## Drosophila melanogaster Acaa – HL08109p

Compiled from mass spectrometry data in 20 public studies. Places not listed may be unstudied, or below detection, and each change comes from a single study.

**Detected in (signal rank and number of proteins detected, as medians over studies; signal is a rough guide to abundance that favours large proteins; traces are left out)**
• head [rank 120 of 5300 (3 studies, 72 to 120)]
• S2R+ cells [rank 110 of 4200 (1 study)]
• prepupa [rank 210 of 6900 (1 study)]
• trachea [rank 74 of 700 (1 study)]
• flight muscle [rank 140 of 2200 (1 study)]
• testis [rank 250 of 5700 (1 study)]
• larva [rank 260 of 5100 (2 studies, 240 to 280)]
• whole body [rank 240 of 4300 (2 studies, 230 to 240)]
• midgut [rank 150 of 1400 (3 studies, 110 to 280)]
• S2 cells [rank 150 of 1400 (1 study)]
• embryo [rank 170 of 1600 (1 study)]
• S2 cells (Drosophila melanogaster with Cricket paralysis virus) [rank 160 of 1400 (1 study)]
• female reproductive tract [rank 380 of 1700 (1 study)]
• male accessory gland [rank 380 of 1500 (1 study)]

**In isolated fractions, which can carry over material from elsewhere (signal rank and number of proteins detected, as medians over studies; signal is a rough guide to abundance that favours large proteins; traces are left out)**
• brain, mitochondria [rank 89 of 2000 (1 study)]
• L2-4 cells, soluble nuclear extract [rank 140 of 3800 (1 study)]
• L2-4 cells, chromatin [rank 240 of 3400 (1 study)]
• L2-4 cells, membranes [rank 260 of 3900 (1 study)]
• S2 cells, lipid droplets [rank 390 of 4100 (1 study)]
• L2-4 cells, cytoplasm [rank 620 of 3300 (1 study)]
• L2-4 cells, final pellet [rank 750 of 3300 (1 study)]

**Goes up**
• POLγ exonuclease-deficient mtDNA mutator vs tamas wild-type control [fat body of third instar Drosophila melanogaster larvae]: 2.9-fold (n=4)
• P. entomophila infection (6 h) vs uninfected [dissected guts of adult male Drosophila melanogaster]: 1.6-fold (n=5)
• P. entomophila infection (16 h) vs uninfected [dissected guts of adult male Drosophila melanogaster]: 1.9-fold (n=5)
• P. entomophila infection (16 h) vs uninfected [dissected guts of adult female Drosophila melanogaster]: 2-fold (n=5)

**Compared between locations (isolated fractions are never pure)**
• jump muscle vs flight muscle [Drosophila melanogaster]: 1.6-fold lower (n=2)